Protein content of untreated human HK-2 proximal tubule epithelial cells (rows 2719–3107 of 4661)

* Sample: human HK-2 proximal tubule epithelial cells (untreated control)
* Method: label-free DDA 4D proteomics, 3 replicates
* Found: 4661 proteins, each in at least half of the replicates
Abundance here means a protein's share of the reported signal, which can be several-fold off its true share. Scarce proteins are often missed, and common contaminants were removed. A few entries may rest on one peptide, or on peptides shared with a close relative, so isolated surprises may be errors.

SENP3 [Q9H4L4]: 11 ppm; AMIGO2 [Q86SJ2]: 11 ppm; ISG15 [P05161]: 11 ppm; LUC7L2 [Q9Y383]: 11 ppm; ERMP1 [Q7Z2K6]: 11 ppm; MAGT1 [Q9H0U3]: 11 ppm; COX7A2L [O14548]: 11 ppm; EHD3 [Q9NZN3]: 11 ppm.
LYPLAL1 [Q5VWZ2]: 11 ppm; CD82 [P27701]: 11 ppm; MYO1A [Q9UBC5]: 11 ppm; MED4 [Q9NPJ6]: 11 ppm; CHMP1A [Q9HD42]: 11 ppm; DDX10 [Q13206]: 11 ppm; SYF2 [O95926]: 11 ppm; POFUT2 [Q9Y2G5]: 11 ppm.
RAP2A [P10114]: 11 ppm; TNFSF10 [P50591]: 11 ppm; MRPL3 [P09001]: 11 ppm; SPR [P35270]: 11 ppm; TACC1 [O75410]: 11 ppm; PLCB4 [Q15147]: 11 ppm; HEXIM1 [O94992]: 11 ppm; SMC4 [Q9NTJ3]: 11 ppm.
KDSR [Q06136]: 11 ppm; CREG1 [O75629]: 11 ppm; CTCF [P49711]: 11 ppm; MOSPD2 [Q8NHP6]: 11 ppm; MCAT [Q8IVS2]: 11 ppm; CLCN7 [P51798]: 11 ppm; ARHGEF16 [Q5VV41]: 11 ppm; PPHLN1 [Q8NEY8]: 11 ppm.
MIS18A [Q9NYP9]: 11 ppm; CHD5 [Q8TDI0]: 11 ppm; THBS3 [P49746]: 11 ppm; TUBAL3 [A6NHL2]: 11 ppm; DCK [P27707]: 11 ppm; AKT1S1 [Q96B36]: 11 ppm; ADNP [Q9H2P0]: 11 ppm; CEBPD [P49716]: 11 ppm.
MAP2K1 [Q02750]: 11 ppm; CHMP6 [Q96FZ7]: 11 ppm; IPO4 [Q8TEX9]: 11 ppm; MRPL17 [Q9NRX2]: 11 ppm; YTHDF1 [Q9BYJ9]: 11 ppm; NT5DC2 [Q9H857]: 11 ppm; CHCHD1 [Q96BP2]: 11 ppm; CENPF [P49454]: 11 ppm.
MTFP1 [Q9UDX5]: 11 ppm; ISCU [Q9H1K1]: 11 ppm; PRAF2 [O60831]: 11 ppm; ATP6AP2 [O75787]: 11 ppm; DNAJC13 [O75165]: 11 ppm; PUM1 [Q14671]: 11 ppm; PIP5K1A [Q99755]: 11 ppm; EIF4E2 [O60573]: 11 ppm.
XPO5 [Q9HAV4]: 11 ppm; NDC1 [Q9BTX1]: 11 ppm; WDR11 [Q9BZH6]: 11 ppm; IFI16 [Q16666]: 11 ppm; CRNKL1 [Q9BZJ0]: 11 ppm; RPS9 [P46781]: 11 ppm; HIBCH [Q6NVY1]: 11 ppm; ARHGEF7 [Q14155]: 11 ppm.
PPP1R13L [Q8WUF5]: 11 ppm; PHF3 [Q92576]: 11 ppm; TSPAN15 [O95858]: 11 ppm; LAS1L [Q9Y4W2]: 11 ppm; NAA15 [Q9BXJ9]: 10 ppm; HEXB [P07686]: 10 ppm; ACOT8 [O14734]: 10 ppm; FOXRED1 [Q96CU9]: 10 ppm.
ASS1 [P00966]: 10 ppm; PDCD10 [Q9BUL8]: 10 ppm; PNKD [Q8N490]: 10 ppm; TRIP10 [Q15642]: 10 ppm; DIDO1 [Q9BTC0]: 10 ppm; ARG2 [P78540]: 10 ppm; PLPP2 [O43688]: 10 ppm; YY1 [P25490]: 10 ppm.
COBLL1 [Q53SF7]: 10 ppm; SEC24C [P53992]: 10 ppm; DUSP3 [P51452]: 10 ppm; SNX27 [Q96L92]: 10 ppm; DYNLL2 [Q96FJ2]: 10 ppm; ACP2 [P11117]: 10 ppm; RAB27A [P51159]: 10 ppm; GTF2H4 [Q92759]: 10 ppm.
CMAS [Q8NFW8]: 10 ppm; MUL1 [Q969V5]: 10 ppm; FOSL2 [P15408]: 10 ppm; FMC1-LUC7L2 [100996928]: 10 ppm; DHODH [Q02127]: 10 ppm; FZD6 [O60353]: 10 ppm; CNOT2 [Q9NZN8]: 10 ppm; NFYA [P23511]: 10 ppm.
TSPAN14 [Q8NG11]: 10 ppm; FAM114A1 [Q8IWE2]: 10 ppm; KIF2C [Q99661]: 10 ppm; GGTLC1 [Q9BX51]: 10 ppm; PLLP [Q9Y342]: 10 ppm; COQ9 [O75208]: 10 ppm; CRK [P46108]: 10 ppm; UPF3B [Q9BZI7]: 10 ppm.
GMEB1 [Q9Y692]: 10 ppm; GTF3C1 [Q12789]: 10 ppm; COL8A1 [P27658]: 10 ppm; SCAF8 [Q9UPN6]: 10 ppm; FXR2 [P51116]: 10 ppm; PAK3 [O75914]: 10 ppm; COPS8 [Q99627]: 10 ppm; CENPM [Q9NSP4]: 10 ppm.
MICU1 [Q9BPX6]: 10 ppm; ILK [Q13418]: 10 ppm; RIPK2 [O43353]: 9.9 ppm; CERS6 [Q6ZMG9]: 9.9 ppm; FKBP5 [Q13451]: 9.9 ppm; RAB3C [Q96E17]: 9.9 ppm; DIAPH1 [O60610]: 9.9 ppm; SPTB [P11277]: 9.9 ppm.
YY2 [O15391]: 9.9 ppm; ABCD3 [P28288]: 9.9 ppm; PDS5B [Q9NTI5]: 9.9 ppm; NKRF [O15226]: 9.8 ppm; PC [P11498]: 9.8 ppm; CKAP5 [Q14008]: 9.8 ppm; SH3BP4 [Q9P0V3]: 9.8 ppm; MRPL54 [Q6P161]: 9.8 ppm.
NLN [Q9BYT8]: 9.8 ppm; UBE2G1 [P62253]: 9.8 ppm; KLC1 [Q07866]: 9.8 ppm; PRKAB1 [Q9Y478]: 9.7 ppm; STAT3 [P40763]: 9.7 ppm; SIRT5 [Q9NXA8]: 9.7 ppm; SEC22A [Q96IW7]: 9.7 ppm; MRPL23 [Q16540]: 9.7 ppm.
NOC4L [Q9BVI4]: 9.7 ppm; CTNNA2 [P26232]: 9.7 ppm; BNIP1 [Q12981]: 9.7 ppm; RBM23 [Q86U06]: 9.7 ppm; TAP2 [Q03519]: 9.7 ppm; ERGIC3 [Q9Y282]: 9.7 ppm; TYMS [P04818]: 9.7 ppm; SEC24D [O94855]: 9.6 ppm.
PIR [O00625]: 9.6 ppm; SLC43A3 [Q8NBI5]: 9.6 ppm; PDF [Q9HBH1]: 9.6 ppm; CDC26 [Q8NHZ8]: 9.6 ppm; CHID1 [Q9BWS9]: 9.6 ppm; PIP4K2C [Q8TBX8]: 9.6 ppm; PPIAL4D [F5H284]: 9.6 ppm; HLA-E [P13747]: 9.6 ppm.
MIA3 [Q5JRA6]: 9.6 ppm; ELOVL7 [A1L3X0]: 9.6 ppm; ACOT2 [P49753]: 9.5 ppm; UBA2 [Q9UBT2]: 9.5 ppm; RAB31 [Q13636]: 9.5 ppm; CDC42EP4 [Q9H3Q1]: 9.5 ppm; FARSB [Q9NSD9]: 9.5 ppm; PACSIN3 [Q9UKS6]: 9.5 ppm.
DDX56 [Q9NY93]: 9.5 ppm; UNC119B [A6NIH7]: 9.4 ppm; AP1G1 [O43747]: 9.4 ppm; PMVK [Q15126]: 9.4 ppm; SCAF4 [O95104]: 9.4 ppm; PRKAA1 [Q13131]: 9.4 ppm; RBM28 [Q9NW13]: 9.4 ppm; EML4 [Q9HC35]: 9.4 ppm.
POLR2J [P52435]: 9.4 ppm; COPS2 [P61201]: 9.4 ppm; ACOX1 [Q15067]: 9.4 ppm; SERPINB6 [P35237]: 9.4 ppm; NXF1 [Q9UBU9]: 9.4 ppm; NTMT1 [Q9BV86]: 9.4 ppm; TREX1 [Q9NSU2]: 9.4 ppm; GLDC [P23378]: 9.4 ppm.
XPNPEP1 [Q9NQW7]: 9.3 ppm; MGAT4B [Q9UQ53]: 9.3 ppm; DNM3 [Q9UQ16]: 9.3 ppm; NLE1 [Q9NVX2]: 9.3 ppm; RO60 [P10155]: 9.3 ppm; CAMK2G [Q13555]: 9.3 ppm; FASTKD5 [Q7L8L6]: 9.3 ppm; GTF3C4 [Q9UKN8]: 9.3 ppm.
TUBB1 [Q9H4B7]: 9.3 ppm; BRD4 [O60885]: 9.3 ppm; ABCD1 [P33897]: 9.2 ppm; FERMT2 [Q96AC1]: 9.2 ppm; AHCTF1 [Q8WYP5]: 9.2 ppm; RAB8B [Q92930]: 9.2 ppm; SERPINE1 [P05121]: 9.2 ppm; MT1E [P04732]: 9.2 ppm.
ZNF638 [Q14966]: 9.2 ppm; RBM42 [Q9BTD8]: 9.2 ppm; PRRC2A [P48634]: 9.2 ppm; WARS2 [Q9UGM6]: 9.2 ppm; PPM1B [O75688]: 9.2 ppm; DNTTIP1 [Q9H147]: 9.2 ppm; PDCL3 [Q9H2J4]: 9.1 ppm; SEC11C [Q9BY50]: 9.1 ppm.
TRIP11 [Q15643]: 9.1 ppm; PUM2 [Q8TB72]: 9.1 ppm; ROCK2 [O75116]: 9.1 ppm; B4GALT1 [P15291]: 9.1 ppm; OSBP [P22059]: 9.1 ppm; SCRIB [23513]: 9.1 ppm; LSG1 [Q9H089]: 9 ppm; ITM2C [Q9NQX7]: 9 ppm.
GATD1 [Q8NB37]: 9 ppm; CRYM [Q14894]: 9 ppm; IFT20 [Q8IY31]: 9 ppm; ACADSB [P45954]: 9 ppm; SLC39A7 [Q92504]: 8.9 ppm; PRKAA2 [P54646]: 8.9 ppm; BMS1 [Q14692]: 8.9 ppm; AGTRAP [Q6RW13]: 8.9 ppm.
ABCC4 [O15439]: 8.9 ppm; MAP1LC3B [Q9GZQ8]: 8.9 ppm; CDK12 [Q9NYV4]: 8.9 ppm; NPNT [Q6UXI9]: 8.9 ppm; ZNF148 [Q9UQR1]: 8.9 ppm; IGBP1 [P78318]: 8.8 ppm; PES1 [O00541]: 8.8 ppm; CEP170 [Q5SW79]: 8.8 ppm.
EBAG9 [O00559]: 8.8 ppm; PGM3 [O95394]: 8.8 ppm; DNASE2 [O00115]: 8.8 ppm; TBL1X [O60907]: 8.8 ppm; DGLUCY [Q7Z3D6]: 8.8 ppm; STK25 [O00506]: 8.8 ppm; ECHDC1 [Q9NTX5]: 8.8 ppm; HNRNPLL [Q8WVV9]: 8.8 ppm.
GLIPR1 [P48060]: 8.8 ppm; AGRN [O00468]: 8.8 ppm; UTP3 [Q9NQZ2]: 8.8 ppm; RNASET2 [O00584]: 8.8 ppm; LPGAT1 [Q92604]: 8.7 ppm; ARL6IP4 [Q66PJ3]: 8.7 ppm; PPFIA1 [Q13136]: 8.7 ppm; MT1F [P04733]: 8.7 ppm.
MRE11 [P49959]: 8.7 ppm; TINAGL1 [Q9GZM7]: 8.7 ppm; VPS4B [O75351]: 8.7 ppm; SEC23B [Q15437]: 8.7 ppm; SLC7A1 [P30825]: 8.6 ppm; TFB2M [Q9H5Q4]: 8.6 ppm; CD70 [P32970]: 8.6 ppm; NUDT19 [A8MXV4]: 8.6 ppm.
ACTR3B [Q9P1U1]: 8.6 ppm; PPIH [O43447]: 8.6 ppm; SYNJ2BP [P57105]: 8.6 ppm; PPIAP59 [390956]: 8.6 ppm; TTLL12 [Q14166]: 8.6 ppm; ACOT1 [Q86TX2]: 8.6 ppm; HLA-G [P17693]: 8.5 ppm; RAP1GDS1 [P52306]: 8.5 ppm.
NBN [O60934]: 8.5 ppm; IFI35 [P80217]: 8.5 ppm; DIS3 [Q9Y2L1]: 8.5 ppm; SPNS1 [Q9H2V7]: 8.5 ppm; STXBP1 [P61764]: 8.4 ppm; C11orf58 [10944]: 8.4 ppm; UBE2J1 [Q9Y385]: 8.4 ppm; SHB [Q15464]: 8.4 ppm.
NOP14 [P78316]: 8.4 ppm; MED10 [Q9BTT4]: 8.4 ppm; RUSF1 [Q96GQ5]: 8.4 ppm; ATP6V0D1 [P61421]: 8.3 ppm; GEMIN5 [Q8TEQ6]: 8.3 ppm; GLRX [P35754]: 8.3 ppm; HS2ST1 [Q7LGA3]: 8.3 ppm; QTRT1 [Q9BXR0]: 8.3 ppm.
ABCF2 [Q9UG63]: 8.3 ppm; LARP4B [Q92615]: 8.3 ppm; GPC1 [P35052]: 8.3 ppm; GOLGA3 [Q08378]: 8.3 ppm; VRK2 [Q86Y07]: 8.3 ppm; IL18 [Q14116]: 8.3 ppm; MFSD10 [Q14728]: 8.2 ppm; ALG11 [Q2TAA5]: 8.2 ppm.
PYCARD [Q9ULZ3]: 8.2 ppm; DCTPP1 [Q9H773]: 8.2 ppm; TRIP12 [Q14669]: 8.2 ppm; CPSF1 [Q10570]: 8.2 ppm; OXSR1 [O95747]: 8.1 ppm; LRRC40 [Q9H9A6]: 8.1 ppm; RBMXL3 [Q8N7X1]: 8.1 ppm; DDX24 [Q9GZR7]: 8.1 ppm.
TRMT61A [Q96FX7]: 8.1 ppm; PIGU [Q9H490]: 8.1 ppm; POLR2J2 [Q9GZM3]: 8.1 ppm; SACM1L [Q9NTJ5]: 8 ppm; OXSM [Q9NWU1]: 8 ppm; OXA1L [Q15070]: 8 ppm; LRRC1 [Q9BTT6]: 8 ppm; FUCA2 [Q9BTY2]: 8 ppm.
CREB1 [P16220]: 8 ppm; CAPN1 [P07384]: 8 ppm; LMO7 [Q8WWI1]: 8 ppm; MORF4L2 [Q15014]: 8 ppm; RBM47 [A0AV96]: 8 ppm; SIN3A [Q96ST3]: 8 ppm; HDDC2 [Q7Z4H3]: 8 ppm; AARS2 [Q5JTZ9]: 8 ppm.
DPY19L1 [Q2PZI1]: 8 ppm; BCS1L [Q9Y276]: 7.9 ppm; BLMH [Q13867]: 7.9 ppm; PUM3 [Q15397]: 7.9 ppm; CDS2 [O95674]: 7.9 ppm; STIM1 [Q13586]: 7.9 ppm; GNPDA1 [P46926]: 7.9 ppm; GNE [Q9Y223]: 7.9 ppm.
XAB2 [Q9HCS7]: 7.9 ppm; XPOT [O43592]: 7.9 ppm; WFS1 [O76024]: 7.9 ppm; CDK13 [Q14004]: 7.8 ppm; UBXN7 [O94888]: 7.8 ppm; CNOT7 [Q9UIV1]: 7.8 ppm; PAXX [Q9BUH6]: 7.8 ppm; CYP20A1 [Q6UW02]: 7.8 ppm.
UACA [Q9BZF9]: 7.8 ppm; CIAO1 [O76071]: 7.8 ppm; CHCHD4 [Q8N4Q1]: 7.8 ppm; EXOC3 [O60645]: 7.7 ppm; TOMM34 [Q15785]: 7.7 ppm; TCEA2 [Q15560]: 7.7 ppm; OGDHL [Q9ULD0]: 7.7 ppm; HUWE1 [Q7Z6Z7]: 7.7 ppm.
NCK1 [P16333]: 7.7 ppm; SCAF11 [Q99590]: 7.7 ppm; STARD3NL [O95772]: 7.7 ppm; PRCP [P42785]: 7.7 ppm; PKN2 [Q16513]: 7.7 ppm; ZNF579 [Q8NAF0]: 7.6 ppm; SPAG5 [Q96R06]: 7.6 ppm; APEH [P13798]: 7.6 ppm.
CPNE3 [O75131]: 7.6 ppm; STUB1 [Q9UNE7]: 7.6 ppm; ECPAS [Q5VYK3]: 7.6 ppm; SHMT1 [P34896]: 7.6 ppm; NT5DC1 [Q5TFE4]: 7.6 ppm; PPP3CA [Q08209]: 7.6 ppm; VPS72 [Q15906]: 7.6 ppm; DNAJC1 [Q96KC8]: 7.6 ppm.
GLOD4 [Q9HC38]: 7.5 ppm; MRFAP1 [Q9Y605]: 7.5 ppm; ABHD11 [Q8NFV4]: 7.5 ppm; SYNPO [Q8N3V7]: 7.5 ppm; SGF29 [Q96ES7]: 7.5 ppm; SEC31A [O94979]: 7.5 ppm; ZFPL1 [O95159]: 7.5 ppm; LRRC71 [Q8N4P6]: 7.5 ppm.
PNPO [Q9NVS9]: 7.5 ppm; ARID1A [O14497]: 7.5 ppm; ACTL6B [O94805]: 7.5 ppm; TIA1 [P31483]: 7.4 ppm; NAPRT [Q6XQN6]: 7.4 ppm; YTHDC1 [Q96MU7]: 7.4 ppm; MYO1E [Q12965]: 7.4 ppm; DNPEP [Q9ULA0]: 7.4 ppm.
RBFOX2 [O43251]: 7.4 ppm; LPCAT3 [Q6P1A2]: 7.4 ppm; BRCC3 [P46736]: 7.4 ppm; MAN1B1 [Q9UKM7]: 7.3 ppm; EIF2D [P41214]: 7.3 ppm; MED9 [Q9NWA0]: 7.3 ppm; CADM1 [Q9BY67]: 7.3 ppm; WDR36 [Q8NI36]: 7.3 ppm.
SLC9A1 [P19634]: 7.3 ppm; GTF2F1 [P35269]: 7.3 ppm; NVL [O15381]: 7.2 ppm; ND5 [4540]: 7.2 ppm; STIM2 [Q9P246]: 7.2 ppm; PRMT8 [Q9NR22]: 7.2 ppm; GOLPH3L [Q9H4A5]: 7.2 ppm; BCKDK [O14874]: 7.2 ppm.
GATAD2B [Q8WXI9]: 7.2 ppm; ATP6AP1 [Q15904]: 7.2 ppm; HMG20A [Q9NP66]: 7.1 ppm; ABCB7 [O75027]: 7.1 ppm; AK3 [Q9UIJ7]: 7.1 ppm; SYNJ2BP-COX16 [100529257]: 7.1 ppm; AURKB [Q96GD4]: 7.1 ppm; ENOPH1 [Q9UHY7]: 7.1 ppm.
COX15 [Q7KZN9]: 7.1 ppm; STAG2 [Q8N3U4]: 7.1 ppm; PFAS [O15067]: 7.1 ppm; RUNX2 [Q13950]: 7.1 ppm; DFFA [O00273]: 7.1 ppm.